# Cathelicidin-2 (CATHL2) in Bos taurus

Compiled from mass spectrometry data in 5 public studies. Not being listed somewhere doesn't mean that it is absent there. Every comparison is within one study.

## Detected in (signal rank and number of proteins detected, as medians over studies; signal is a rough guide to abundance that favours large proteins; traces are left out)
- milk somatic cells | #57 of 1500 (1 study)
- milk | #120 of 410 (2 studies, 63 to 170)
- milk (Bos mutus with Bos taurus) | #160 of 410 (1 study)
- Brie cheese (microbial community with Bos taurus) | #800 of 1400 (1 study)
- rumen epithelium | #1900 of 3000 (1 study)

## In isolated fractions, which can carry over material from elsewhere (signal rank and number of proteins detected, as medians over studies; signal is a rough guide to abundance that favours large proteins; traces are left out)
- milk, extracellular vesicles | #100 of 490 (1 study)